A0A0D9SBN8 (S4 RNA-binding domain-containing protein), Chlorocebus sabaeus

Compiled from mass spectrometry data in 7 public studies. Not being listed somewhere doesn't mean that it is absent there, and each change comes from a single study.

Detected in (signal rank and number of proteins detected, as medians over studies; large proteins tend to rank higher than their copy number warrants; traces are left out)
- COS-7 cells | #24 of 7900 (1 study)
- Vero E6 cells (Chlorocebus sabaeus with Severe acute respiratory syndrome coronavirus 2) | #120 of 2900 (6 studies, 45 to 310)
- Vero E6 cells | #190 of 5100 (2 studies, 98 to 290)